== Triticum aestivum LOC123180589, UspA domain-containing protein [A0A3B5ZR06] ==

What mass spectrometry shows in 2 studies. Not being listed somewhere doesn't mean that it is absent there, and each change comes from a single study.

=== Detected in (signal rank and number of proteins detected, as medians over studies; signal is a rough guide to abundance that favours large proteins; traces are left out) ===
- leaf  no. 870 of 4100 (1 study)
- root  no. 3400 of 6100 (1 study)

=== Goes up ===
- drought (20% PEG-6000, 8 days) vs control — leaves of hydroponically grown wheat seedlings (cultivar Leningradskaya 6) — 2.3-fold (n=3)